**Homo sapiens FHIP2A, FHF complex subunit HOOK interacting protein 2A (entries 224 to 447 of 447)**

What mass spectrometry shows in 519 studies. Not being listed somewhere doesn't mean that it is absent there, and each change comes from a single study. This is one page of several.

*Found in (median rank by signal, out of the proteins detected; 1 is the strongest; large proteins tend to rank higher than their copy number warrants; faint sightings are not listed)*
  coronary artery endothelial cells | #3000 of 4800 (1 study)
  iPSC-derived retinal pigment epithelium | #3700 of 7600 (1 study)
  entorhinal cortex | #3000 of 4800 (1 study)
  NCI-H292 cells | #3300 of 6000 (1 study)
  pericytes | #3500 of 6500 (1 study)
  peripheral blood leukocytes | #2800 of 4100 (1 study)
  induced neurons | #3800 of 7600 (3 studies, 2700 to 4600)
  renal proximal tubular epithelial cells (Homo sapiens with BK polyomavirus) | #3800 of 7500 (1 study)
  SUM159PT cells | #3300 of 5600 (3 studies, 2000 to 4600)
  pancreatic islets | #3300 of 5800 (2 studies, 3200 to 3400)
  kidney tubulointerstitium | #3600 of 6800 (1 study)
  K562 cells | #3900 of 7800 (4 studies, 2800 to 5400)
  HCT116 cells | #3700 of 7200 (13 studies, middle half 3300 to 4400)
  prostate cancer organoids | #3700 of 7100 (1 study)
  thoracic aorta | #3600 of 6800 (1 study)
  sperm | #3600 of 6800 (2 studies, 3400 to 3900)
  hepatocytes | #3000 of 4500 (5 studies, 2300 to 3500)
  perirhinal cortex | #3100 of 4900 (1 study)
  SK-OV-3 cells | #3100 of 4800 (1 study)
  DU145 cells | #3500 of 6200 (2 studies, 2800 to 4200)
  BT40 cells | #3000 of 4600 (1 study)
  kidney | #3600 of 6400 (1 study)
  induced pluripotent stem cells | #4000 of 8000 (7 studies, 3200 to 5400)
  temporal cortex | #3100 of 4800 (2 studies, 3000 to 3300)
  cerebral cortex | #3400 of 5600 (3 studies, 3200 to 3700)
  COR-L24 cells | #4200 of 8500 (1 study)
  osteosarcoma cells | #3800 of 7100 (1 study)
  renal proximal tubular epithelial cells | #3900 of 7500 (1 study)
  urothelial cells | #3900 of 7500 (1 study)
  RC-K8 cells | #4000 of 7800 (1 study)
  EOL-1 cells | #3500 of 5900 (1 study)
  TT cells | #4100 of 8100 (1 study)
  Flp-In 293 cells | #4000 of 7700 (1 study)
  GAMG cells | #3800 of 7000 (2 studies, 2900 to 4700)
  AGS cells | #3300 of 5300 (3 studies, 2700 to 3800)
  OCI-AML3 cells | #3300 of 5200 (2 studies, 2400 to 4200)
  BT-474 cells | #3500 of 5800 (4 studies, 2200 to 3900)
  iPSC-derived macrophages | #3900 of 7200 (2 studies, 2500 to 5300)
  naive T cells | #3400 of 5400 (1 study)
  MIA PaCa-2 cells | #3800 of 6800 (3 studies, 3500 to 4700)
  iPSC-derived endothelial cells | #3800 of 6700 (1 study)
  U251 cells | #3400 of 5400 (1 study)
  AML cells | #3500 of 5800 (4 studies, 2500 to 4500)
  vertebra | #3500 of 5700 (1 study)
  KG-1 cells | #3600 of 6000 (1 study)
  H1299 cells | #4000 of 7500 (2 studies, 3400 to 4600)
  OECM-1 cells | #3800 of 6700 (1 study)
  RKO cells | #3900 of 7000 (3 studies, 2500 to 3900)
  GP2d cells | #3800 of 6700 (1 study)
  22Rv1 cells | #3600 of 5800 (2 studies, 3300 to 3800)
  NCI-H2030 cells | #3500 of 5600 (2 studies, 3000 to 4000)
  valve interstitial cells | #4100 of 7600 (1 study)
  OCI-AML5 cells | #3600 of 5900 (1 study)
  embryonic stem cells | #4400 of 9000 (3 studies, 3300 to 5800)
  tumor | #3700 of 6200 (1 study)
  VCaP cells | #4000 of 7100 (1 study)
  SK-N-BE(2) cells | #4100 of 7600 (1 study)
  enteroids | #3800 of 6300 (1 study)
  PC-3 cells | #4000 of 7200 (6 studies, 1700 to 4500)
  OV81.2 cells | #4000 of 7200 (1 study)
  tumor pericytes | #3500 of 5600 (1 study)
  skin | #3500 of 5400 (1 study)
  giant cell tumor of bone cells | #4000 of 7000 (1 study)
  cortical organoids | #3700 of 6100 (1 study)
  colon mucosa | #3400 of 4900 (1 study)
  intestinal epithelial cell monolayers | #3500 of 5500 (1 study)
  OCI-Ly1 cells | #4300 of 7900 (1 study)
  CD8+ CAR-T cells | #3800 of 6400 (1 study)
  pericytes (Homo sapiens with Human immunodeficiency virus 1 with Severe acute respiratory syndrome coronavirus 2) | #3900 of 6500 (1 study)
  colorectal cancer organoids | #3800 of 6300 (2 studies, 3400 to 4200)
  HEK293 Flp-In cells | #4400 of 8400 (1 study)
  HMC3 cells | #4300 of 8100 (2 studies, 3600 to 5000)
  HEK293T cells | #4200 of 7600 (13 studies, middle half 4000 to 5300)
  HEK293 cells | #4200 of 7600 (18 studies, middle half 3300 to 4800)
  intestinal organoid monolayers (Homo sapiens with microbial community) | #3900 of 6300 (1 study)
  pericytes (Homo sapiens with Severe acute respiratory syndrome coronavirus 2) | #3900 of 6500 (1 study)
  fibroblasts (Homo sapiens with Human betaherpesvirus 5) | #4100 of 6900 (1 study)
  MM6 cells | #3800 of 5900 (1 study)
  WM239A cells | #4200 of 7200 (1 study)
  PSN1 cells | #4600 of 8900 (1 study)
  A673 cells | #3800 of 5900 (2 studies)
  pleura | #3700 of 5500 (1 study)
  cancer cell lines | #4000 of 6600 (1 study)
  SH-SY5Y cells | #4400 of 8000 (8 studies, middle half 3700 to 4800)
  neural stem cells | #4600 of 8400 (2 studies, 3600 to 5500)
  colorectal tumor | #4500 of 8000 (2 studies, 4200 to 4700)
  iPSC-derived microglia | #4100 of 6700 (2 studies, 3900 to 4200)
  colon organoids | #4300 of 7500 (1 study)
  MCF7 and T47D cells | #4300 of 7400 (1 study)
  skin organoid epidermis | #4200 of 7100 (1 study)
  transplanted colon organoids | #4100 of 6700 (1 study)
  bronchial epithelial cells (Homo sapiens with Severe acute respiratory syndrome coronavirus 2) | #3700 of 5400 (1 study)
  induced hepatocytes | #3900 of 5900 (1 study)
  anterior lens capsule | #3800 of 5500 (1 study)
  LPS141 cells | #4100 of 6600 (1 study)
  cerebral organoids | #4500 of 7800 (1 study)
  pelvis | #3800 of 5400 (1 study)
  bronchial epithelial cells (Homo sapiens with Severe acute respiratory syndrome-related coronavirus) | #3800 of 5400 (1 study)
  Huh7 cells | #4500 of 7800 (6 studies, 3300 to 5400)
  gastric cancer cell lines | #4500 of 7500 (1 study)
  astrocytes (Homo sapiens with Severe acute respiratory syndrome coronavirus 2) | #3900 of 5600 (1 study)
  neurons | #4000 of 5800 (1 study)
  liver spheroids | #4000 of 5900 (1 study)
  A549 cells (Homo sapiens with Human adenovirus C serotype 5) | #3900 of 5600 (1 study)
  exocrine pancreas parenchyma | #4000 of 5900 (1 study)
  SKOV3-IP1 cells | #4200 of 6300 (1 study)
  AsPC-1 cells | #4300 of 6700 (1 study)
  iPSC-derived cardiomyocytes | #4300 of 6500 (3 studies, 3900 to 5900)
  medulloblastoma | #4600 of 7700 (2 studies, 4400 to 4900)
  LS174T cells | #4100 of 6000 (1 study)
  kidney cortex | #4200 of 6200 (1 study)
  HT-29 cells | #5200 of 9400 (2 studies, 4700 to 5600)
  Ramos cells | #4300 of 6600 (1 study)
  Calu-3 cells (Homo sapiens with Severe acute respiratory syndrome coronavirus 2) | #4600 of 7400 (2 studies, 4500 to 4800)
  medulloblastoma tumor | #4900 of 8300 (1 study)
  OCI-AML2 cells | #4200 of 6100 (1 study)
  microglia | #4700 of 7200 (1 study)
  HAP1 cells | #4800 of 7600 (1 study)
  Caco-2 cells | #4600 of 6800 (3 studies, 3100 to 4900)
  SW480 cells | #5200 of 8800 (2 studies, 4900 to 5600)
  colon goblet cells | #4600 of 6800 (1 study)
  SW1990 cells | #4700 of 7000 (1 study)
  HepG2 cells | #5000 of 7800 (5 studies, 2800 to 5300)
  melanoma | #4800 of 7300 (1 study)
  hippocampal graft (Homo sapiens with Mus musculus) | #4900 of 7600 (1 study)
  Caco-2 cells (Homo sapiens with Severe acute respiratory syndrome coronavirus 2) | #4900 of 7400 (1 study)
  A2780 cells | #4900 of 7300 (1 study)
  patient-derived tumoroids | #4600 of 6600 (1 study)
  liver metastasis | #4800 of 7000 (1 study)
  jejunal enteroids | #4700 of 6700 (1 study)
  iPSC-derived astrocytes (Homo sapiens with JC polyomavirus) | #5000 of 7600 (1 study)
  prostate cancer cells | #5700 of 9600 (1 study)
  NCI-H660 cells | #5800 of 9500 (1 study)
  MEG-01 cells | #5100 of 7400 (1 study)
  SW1463 cells | #5600 of 8600 (1 study)
  Merkel cell carcinoma xenograft tumor (Homo sapiens with Mus musculus) | #6400 of 11000 (1 study)

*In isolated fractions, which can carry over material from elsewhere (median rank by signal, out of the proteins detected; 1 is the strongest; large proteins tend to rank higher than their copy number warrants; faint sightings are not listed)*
  fibroblasts, cytosol | #780 of 6100 (1 study)
  fibroblasts, cytosol (Homo sapiens with Murine respirovirus) | #780 of 5900 (1 study)
  IMR-90 cells, insoluble fraction | #1500 of 7300 (1 study)

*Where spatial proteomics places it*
  cytosol | U2OS cells, SGBS preadipocytes, CFBE41o- cells, A549 cells

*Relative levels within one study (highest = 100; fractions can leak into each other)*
  kidney cancer cell lines 100, pleura cancer cell lines 89, biliary tract cancer cell lines 75, thyroid cancer cells 72, down to bone cancer cell lines 36
  SUM185PE cells 100, MDA-MB-453 cells 80, MDA-MB-231 cells 78, HCC2157 cells 73, down to HCC1599 cells 45
  foreskin fibroblasts 100, induced pluripotent stem cells 21, embryoid bodies 17
  foreskin fibroblasts 100, embryoid bodies 48, embryonic stem cells 46
  foreskin fibroblasts 100, embryoid bodies 60, embryonic stem cells 46
  RS4;11 cells 100, Kasumi-1 cells 85, ME-1 cells 73, KG-1a cells 71, down to UT-7 cells 11
  COR-L24 cells 100, TT cells 96, KYSE-270 cells 26, SU.86.86 cells 7
  Jurkat cells 100, CAL-33 cells 44, SK-N-AS cells 25, HEK293T cells 23
  RPE1 cells 100, HCT116 cells 30, U2OS cells 19, HEK293T cells 15
  SNU-387 cells 100, SNU-182 cells 89, PH5CH hepatocytes 70, HLF cells 63, down to HepG2 cells 16
  SK-MEL-2 cells 100, Jurkat cells 90, MCF7 cells 84, NCI-H1975 cells 71, down to K562 cells 15
  Panc 10.05 cells 100, PANC-1 cells 70, AsPC-1 cells 15, SW1990 cells 11, down to MIA PaCa-2 cells 5
  Jurkat cells 100, LNCaP cells 47, U2OS cells 27, HEK293 cells 23, down to K562 cells 8
  SNU-387 cells 100, PH5CM-LTb1 cells 94, SNU-182 cells 89, PH5CH-LTm cells 77, down to HepG2 cells 16
  MOLM-16 cells 100, NOMO-1 cells 38, K562 cells 34

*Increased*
  SARS-CoV-2 infection (24 h) vs mock — human Calu-3 cells — 1.9× (n=3)
  cortical organoids (BrainPhys medium) vs undifferentiated iPSCs — 10-week cortical organoids differentiated from human induced pluripotent stem cells vs human induced pluripotent stem cells (UCLiOO017-A-1 line) — 2× (n=3)
  covalent PIN1 inhibitor CL41 vs DMSO — cultured human cells — 1.3× (n=2)
  14 days of differentiation (PBS) vs undifferentiated — human neural stem cells differentiated in culture for 14 days vs human neural stem cells in culture — 1.6× (n=3)
  orthochromatic stage vs polychromatophilic stage — FACS-sorted erythroid cells from in vitro differentiation of human CD34+ hematopoietic stem and progenitor cells — 1.5× (n=4)
  gefitinib-resistant HCC827/GR vs parental HCC827 — human HCC827 lung adenocarcinoma cells — 2.1× (n=3)
  FLAG-UPF3A overexpression vs wild type — human HEK293 cells — quantified only in UPF3A overexpression (n=4)
  COX6B1 knockout vs wild type — human HEK293 cells — 1.5× (n=3)
  chronic heat stress 39 °C for 4 days vs 37 °C, Hsp90α knockout — human HEK293T cells — 1.6× (n=3)
  induced hepatocytes vs iPSCs, both control — induced hepatocytes differentiated from human iPSCs in culture vs human induced pluripotent stem cells — 2.3× (n=5)
  Ngn2-induced neurons (18 days) vs hiPSCs — human hiPSC-derived Ngn2-induced neurons vs human hiPSCs — 2.4× (n=2)
  day 1 vs day 0 of neuronal differentiation — H9 human embryonic stem cells differentiating into induced neurons by NGN2 induction — 1.3× (n=2)
  day 12 vs day 0 of neuronal differentiation — H9 human embryonic stem cells differentiating into induced neurons by NGN2 induction — 1.4× (n=2)
  day 7 of neuronal induction vs undifferentiated iPSCs — human iPSC-derived cells carrying doxycycline-inducible NGN2, cultured feeder-free — 2.9× (n=3)
  day 14 of neuronal induction vs undifferentiated iPSCs — human iPSC-derived cells carrying doxycycline-inducible NGN2, cultured feeder-free — 3× (n=3)
  iPSC-derived endothelial cells (day 21) vs undifferentiated iPSCs — human iPSC-derived endothelial cells vs human induced pluripotent stem cells — 2.2× (n=3)
  day 11 of differentiation vs day 0 iPSCs — human Ff-I01 iPSCs differentiated into hepatocyte-like cells in 2D culture — 1.5× (n=3)
  day 13 of differentiation vs day 0 iPSCs — human Ff-I01 iPSCs differentiated into hepatocyte-like cells in 2D culture — 1.8× (n=3)
  day 21 of differentiation vs day 0 iPSCs — human Ff-I01 iPSCs differentiated into hepatocyte-like cells in 2D culture — 1.9× (n=3)
  apical-out suspension culture vs Matrigel culture, both in differentiation medium for 6 days — human jejunal enteroids derived from adult stem cells — 4.5× (n=4)
  CDS2 knockout vs control sgRNA — human K562 leukemia cells — 1.5× (n=4)
  LIN28A overexpression vs empty vector — human K562 cells stably transduced with a lentiviral vector — 1.4× (n=3)
  10 nM R1881 vs ethanol vehicle — human LNCaP cells grown in charcoal-stripped serum medium — 1.9× (n=3)
  day 15 of differentiation vs day 0, wild type — human LUHMES cells differentiated towards neurons in culture — 2.4× (n=3)
  long-term estrogen deprivation vs parental regular medium — human MCF7 breast cancer cells — 1.5× (n=3)
  JWJ-01-306 (5 days) vs DMSO — human pancreatic ductal adenocarcinoma cells — 1.5× (n=3)
  day 8 vs day 0 of neuronal induction, 3D culture — human ReNcell neural stem cells differentiated into neurons — 1.3× (n=2)
  day 18 vs day 0 of neuronal induction, 3D culture — human ReNcell neural stem cells differentiated into neurons — 1.6× (n=2)
  FT671 vs DMSO, undifferentiated — human SH-SY5Y neuroblastoma cells — 4.1× (n=3)
  retinoic acid in 3% FBS for 6 days vs undifferentiated — human SH-SY5Y neuroblastoma cells — 1.5× (n=3)
  VZV infection (48 h) vs uninfected — human SK-N-BE2 neuroblastoma cells — 1.5× (n=12)
  periprosthetic joint infection vs non-infectious arthroplasty failure — sonicate fluid from arthroplasty components removed at revision surgery from people — 4.1× (n=24)

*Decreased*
  22Rv1 prostate cancer cells vs benign RWPE-1 cells, both in MEM — human 22Rv1 prostate cancer cells vs human RWPE-1 benign prostate epithelial cells — 2× (n=3)
  4 Gy ionizing radiation vs unirradiated, both control siRNA — human A549 lung carcinoma cells — 2.6× (n=3)
  EBV infection (7 days) vs uninfected — primary B cells isolated from human peripheral blood and cultured — 1.4× (n=3)
  5 µM FRB44 vs untreated — patient-derived GNS166 glioma stem cells cultured as adherent neural stem cell cultures — 1.7× (n=4)
  5 µM FRB56 vs untreated — patient-derived GNS166 glioma stem cells cultured as adherent neural stem cell cultures — 1.9× (n=4)
  serum-free substitute vs fetal bovine serum at seeding, 2 weeks culture — 3D spheroids of primary human hepatocytes — quantified only in FBS week 2 (n=4)
  HCMV infection (72 h) vs mock, in ZAP knockout cells — human HFF-1 foreskin fibroblasts — 1.7× (n=4)
  narciclasine (24 h) vs DMSO — human HMC3 microglial cells — 1.6× (n=3)
  iPSC 201B7 vs parental dermal fibroblasts — human induced pluripotent stem cells 201B7 vs human dermal fibroblasts HDF1388 in culture — 2.5× (n=3)
  day 3 vs day 0 of doxycycline-induced NGN3 differentiation — human NGN3-inducible iPSC-derived neurons (NGN3m line) differentiated in culture — 2× (n=3)
  erdafitinib-resistant vs parental — human JMSU1 bladder cancer cells — 1.6× (n=3)
  chronic BRAF-inhibitor resistant vs parental, both DMSO-treated — human K029A melanoma cells — 1.5× (n=3)
  differentiation day 1 (24 h) vs proliferating myoblasts (day -1) — immortalized human KM155C25 skeletal muscle satellite cells — 1.4× (n=3)
  differentiation day 2 (48 h) vs proliferating myoblasts (day -1) — immortalized human KM155C25 skeletal muscle satellite cells — 1.5× (n=3)
  differentiation day 3 (72 h) vs proliferating myoblasts (day -1) — immortalized human KM155C25 skeletal muscle satellite cells — 1.5× (n=3)
  differentiation day 4 (96 h) vs proliferating myoblasts (day -1) — immortalized human KM155C25 skeletal muscle satellite cells — 1.4× (n=3)
  PC3 prostate cancer cells vs benign RWPE-1 cells, both in MEM — human PC3 prostate cancer cells vs human RWPE-1 benign prostate epithelial cells — 2.1× (n=3)
  TBXT-inhibiting DARPin D4 vs control DARPin E3_5, both with non-targeting sgRNA — human UM-Chor1 chordoma cells expressing Cas9 — 1.5× (n=3)

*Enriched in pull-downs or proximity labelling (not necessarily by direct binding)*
  APEX2-ULK1 vs APEX2 alone, both with non-targeting siRNA — APEX2 proximity-labelling streptavidin pull-downs from human HEK293 Flp-In T-REx cells — 6× (n=3)
  APEX2-ULK1 vs APEX2 alone, both with FIP200 siRNA — APEX2 proximity-labelling streptavidin pull-downs from human HEK293 Flp-In T-REx cells — 3× (n=3)
  FLAG-BAD pull-down vs empty vector pull-down — anti-FLAG pull-downs from human HKE3 colon cancer cells — 4.9× (n=6)
  EV RNA-tagged pull-down vs control, 1 h co-incubation — RNA-binding protein pull-downs from human Jurkat T cells co-incubated with EVs from RBE cells — 2.5× (n=3)
  EV RNA-tagged pull-down vs control, 3 h co-incubation — RNA-binding protein pull-downs from human Jurkat T cells co-incubated with EVs from RBE cells — 11× (n=3)
  APEX2-ULK1 wild type vs APEX2 alone, both tethered to mitochondria — APEX2 proximity-labelling streptavidin pull-downs from human U2OS Flp-In T-REx cells expressing mitochondria-anchored FRB-FIS1 — 6× (n=3)

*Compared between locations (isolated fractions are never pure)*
  nucleus vs cytosol, resting cells — Homo sapiens CD4+ T cells — 3× lower (n=3)
  membrane/organelle fraction vs cytosol, resting cells — Homo sapiens CD4+ T cells — 2.1× lower (n=3)
  cultured fibroblasts vs cultured keratinocytes — Homo sapiens — 4.1× higher (n=5)
  fibroblasts vs iPSCs — Homo sapiens — 4.8× higher (n=3)
  foreskin fibroblasts vs H9 embryonic stem cells — Homo sapiens — 2.1× higher (n=3)
  foreskin fibroblasts vs HS980 embryonic stem cells — Homo sapiens — 2.2× higher (n=3)
  hepatic stellate cells vs hepatocytes — Homo sapiens — 2.9× higher (n=3)
  HepG2 cells vs PH5CH hepatocytes — Homo sapiens — 3.8× lower (n=3)
  liver sinusoidal endothelial cells vs hepatocytes — Homo sapiens — 3.2× higher (n=3)

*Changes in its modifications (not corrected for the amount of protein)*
  S199 phosphorylation (Q5W0V3): okadaic acid vs untreated — human retinal pigment epithelial cells — 5.3× higher (n=3)
  S617 phosphorylation (Q5W0V3): activation for 18 h vs unstimulated — human Jurkat T cells — 2.4× higher (n=3)
  S617 phosphorylation (Q5W0V3): USP7 inhibitor (2 h) vs untreated — human retinal pigment epithelial cells — 2.9× higher (n=3)
  S617 phosphorylation (Q5W0V3): USP7 inhibitor (4 h) vs untreated — human retinal pigment epithelial cells — 4.2× higher (n=2)